Title: Proteins co-immunoprecipitated with neuroligin-2 from mouse olfactory bulb

Neuroligin-2, the inhibitory-synapse-specific member of the neuroligin adhesion family, was immunoprecipitated from detergent extracts of mouse olfactory bulb. It binds neurexins across the synaptic cleft and associates with GABAA receptors through auxiliary proteins. The control is an anti-Gria2/3 pull-down of AMPA receptors from the same tissue.

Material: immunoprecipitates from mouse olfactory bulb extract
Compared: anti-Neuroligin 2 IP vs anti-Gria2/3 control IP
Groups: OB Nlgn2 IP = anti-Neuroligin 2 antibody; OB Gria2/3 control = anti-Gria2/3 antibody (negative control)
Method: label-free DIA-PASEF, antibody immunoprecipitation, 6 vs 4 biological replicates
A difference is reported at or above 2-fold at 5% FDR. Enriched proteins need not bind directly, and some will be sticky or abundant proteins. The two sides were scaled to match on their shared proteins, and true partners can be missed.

Of 2670 proteins compared, 21 were enriched.

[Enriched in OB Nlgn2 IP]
Nlgn2  160-fold, 6/6 agree
Gabra1  57-fold, 6/6 agree
Gabrb2  55-fold, 6/6 agree
Gabra3  50-fold, 6/6 agree
Gabrg2  44-fold, 6/6 agree
Nlgn3  24-fold, 6/6 agree
Gabrb1  22-fold, 3/3 agree
Gabrb3  18-fold, 3/3 agree
Gabra5  16-fold, 6/6 agree
Gabra4  9.9-fold, 6/6 agree
Nlgn4l  8.4-fold, 3/3 agree
Camkv  8-fold, 6/6 agree
Slitrk1  5.7-fold, 2/2 agree
Reps1  4.5-fold, 6/6 agree
Mark2  4-fold, 6/6 agree
Gpc1  3.5-fold, 6/6 agree
Hpcal1/Hpca/Ncald  2.5-fold, 3/3 agree
Adcyap1r1  2.4-fold, 6/6 agree
Cox5b  2.2-fold, 6/6 agree
Ric8b  2.2-fold, 3/3 agree
Nrxn3  2-fold, 6/6 agree

The most strongly co-purified receptor subunits are α1, β2, α3 and γ2, which fits neuroligin-2 binding mainly synaptic GABAA receptors. Neuroligin-3 and neurexin-3 are also recovered, as is the synaptic organizer Slitrk1.